## Staphylococcus aureus SAUSA300_2432, 8-oxo-dGTP diphosphatase

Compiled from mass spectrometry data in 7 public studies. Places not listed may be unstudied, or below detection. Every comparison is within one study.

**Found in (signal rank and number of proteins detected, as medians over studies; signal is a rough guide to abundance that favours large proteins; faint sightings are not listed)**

cultured cells  rank 700 of 1400 (7 studies, 520 to 900)

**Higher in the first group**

growth in milk vs growth on BHI [Staphylococcus aureus JE2 (MRSA) cultures grown on agar]: 1.8× (n=5)
growth in milk vs growth on bovine serum [Staphylococcus aureus JE2 (MRSA) cultures grown on agar]: 3× (n=5)

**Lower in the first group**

growth on bovine serum vs growth on BHI [Staphylococcus aureus JE2 (MRSA) cultures grown on agar]: 1.5× (n=5)